**rmd, GDP-6-deoxy-D-mannose reductase, Pseudomonas aeruginosa**

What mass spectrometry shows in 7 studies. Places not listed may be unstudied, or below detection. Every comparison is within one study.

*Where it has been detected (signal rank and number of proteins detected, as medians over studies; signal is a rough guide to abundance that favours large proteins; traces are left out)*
  cultured cells  rank 1800 of 3800 (6 studies, 1200 to 3000)
  cultured cells (Pseudomonas aeruginosa with Pseudomonas phage WCHPA-P1)  rank 1900 of 3400 (1 study)

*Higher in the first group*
  transition to carbon starvation (immediately after switch) vs 48 h nitrogen starvation, in Pseudomonas aeruginosa UCBPP-PA14 cells in MOPS minimal medium: 3.2-fold (n=4)
  24 h carbon starvation (after nitrogen starvation) vs 48 h nitrogen starvation, in Pseudomonas aeruginosa UCBPP-PA14 cells in MOPS minimal medium: 4-fold (n=4)
  nutrient-replete growth vs 48 h nitrogen starvation, in Pseudomonas aeruginosa UCBPP-PA14 cells in MOPS minimal medium: 4.3-fold (n=4)